# Sco2 (SCO cytochrome oxidase deficient homolog 2 (yeast)), Rattus norvegicus

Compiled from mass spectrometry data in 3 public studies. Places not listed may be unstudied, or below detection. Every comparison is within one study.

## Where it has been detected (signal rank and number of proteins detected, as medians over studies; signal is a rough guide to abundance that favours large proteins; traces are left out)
- left ventricle — rank 2100 of 5400 (1 study)
- right ventricle — rank 2300 of 5300 (1 study)
- spinal cord — rank 3600 of 7100 (1 study)
- left atrium — rank 3600 of 5600 (1 study)
- right atrium — rank 3800 of 5700 (1 study)
- INS-1E cells — rank 5900 of 10000 (1 study)

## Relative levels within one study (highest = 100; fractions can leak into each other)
- left ventricle 100, right ventricle 86, left atrium 27, right atrium 23

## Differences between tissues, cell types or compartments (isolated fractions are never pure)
- Rattus norvegicus INS-1E cells; membrane fraction vs total lysate: 1.8× higher (n=3)
- Rattus norvegicus INS-1E cells; nucleus vs total lysate: 1.9× higher (n=3)
- heart tissue of rats; left atrium vs left ventricle: 3.7× lower (n=3)
- heart tissue of rats; right atrium vs right ventricle: 3.7× lower (n=3)